# LOC_Os12g25710 – proline--tRNA ligase, Oryza sativa [Q2QS11]

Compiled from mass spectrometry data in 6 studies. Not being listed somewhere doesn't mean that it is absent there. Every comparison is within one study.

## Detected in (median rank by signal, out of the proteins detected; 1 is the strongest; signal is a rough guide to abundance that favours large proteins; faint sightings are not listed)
* shoot (Oryza sativa with Rhizoctonia solani)  rank 290 of 4300 (1 study)
* shoot  rank 300 of 4300 (1 study)
* seedling  rank 420 of 4200 (1 study)
* leaf  rank 590 of 6200 (3 studies, 420 to 1900)
* leaf (Oryza sativa with Magnaporthe oryzae)  rank 450 of 2300 (1 study)
* anther  rank 1400 of 2000 (1 study)

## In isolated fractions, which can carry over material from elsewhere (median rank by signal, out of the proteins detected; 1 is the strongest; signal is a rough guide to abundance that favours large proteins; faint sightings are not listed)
* shoot, extracellular vesicles  rank 690 of 3900 (1 study)
* shoot, extracellular vesicles (Oryza sativa with Rhizoctonia solani)  rank 860 of 3300 (1 study)